== Cell division protein FtsX (ftsX), Pseudomonas putida ==

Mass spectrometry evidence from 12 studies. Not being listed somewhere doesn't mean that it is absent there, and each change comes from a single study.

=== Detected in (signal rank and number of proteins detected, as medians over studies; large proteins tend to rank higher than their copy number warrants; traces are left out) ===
cultured cells	#1300 of 2000 (12 studies, middle half 1200 to 1400)

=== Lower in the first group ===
CRISPRi of PP_0226, PP_0597, PP_4678 vs control strain, in Pseudomonas putida KT2440 cultures: 3-fold (n=3)
CRISPRi PP_0812+PP_0813+PP_1317 vs control strain, in Pseudomonas putida KT2440 CRISPRi strains engineered for isoprenol production: 2.1-fold (n=3)
CRISPRi PP_0812+PP_0813+PP_4189 vs control strain, in Pseudomonas putida KT2440 CRISPRi strains engineered for isoprenol production: 2.3-fold (n=3)
CRISPRi PP_0812+PP_0813 vs control strain, in Pseudomonas putida KT2440 CRISPRi strains engineered for isoprenol production: 2.3-fold (n=3)
CRISPRi PP_0812+PP_0815+PP_4189 vs control strain, in Pseudomonas putida KT2440 CRISPRi strains engineered for isoprenol production: 1.6-fold (n=3)